## Arabidopsis thaliana Polyadenylate-binding protein RBP47C' (RBP47C') [Q9SX80]

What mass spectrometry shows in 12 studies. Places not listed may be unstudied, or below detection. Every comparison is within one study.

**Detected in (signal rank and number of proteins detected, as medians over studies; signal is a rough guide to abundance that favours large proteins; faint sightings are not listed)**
mature pollen [no. 530 of 3700 (1 study)]
root [no. 2100 of 5500 (2 studies, 2000 to 2100)]
seedling [no. 2600 of 5200 (6 studies, 1700 to 3500)]
shoot [no. 2700 of 5300 (2 studies, 2200 to 3200)]

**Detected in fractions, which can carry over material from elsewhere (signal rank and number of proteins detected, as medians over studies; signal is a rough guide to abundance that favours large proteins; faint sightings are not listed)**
cell suspension culture, soluble fraction [no. 1500 of 6000 (1 study)]

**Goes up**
carbon starvation vs control with carbon [Arabidopsis thaliana Col-0 plants]: 1.8x (n=4)

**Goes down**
bpg2 mutant with heterozygous uS10c deletion vs wild type [3-day-old Arabidopsis thaliana seedlings]: 1.6x (n=3)
var1-1 mutant vs wild type, under cold stress at 12 °C [whole Arabidopsis thaliana plants]: 1.9x (n=3)
carbon starvation vs control with carbon, in atg5 knockout [Arabidopsis thaliana plants]: quantified only in atg5 control (n=4)
nitrogen starvation vs control with nitrogen, in atg5 knockout [Arabidopsis thaliana plants]: 4.1x (n=4)
nitrogen starvation vs control with nitrogen, in atg7 knockout [Arabidopsis thaliana plants]: 3.5x (n=4)

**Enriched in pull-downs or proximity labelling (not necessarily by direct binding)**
UV crosslinked vs non-crosslinked oligo(dT) capture [oligo(dT) RNA interactome capture pull-downs from leaves of mature Arabidopsis thaliana Col-0 plants]: quantified only in UV crosslinked (n=4)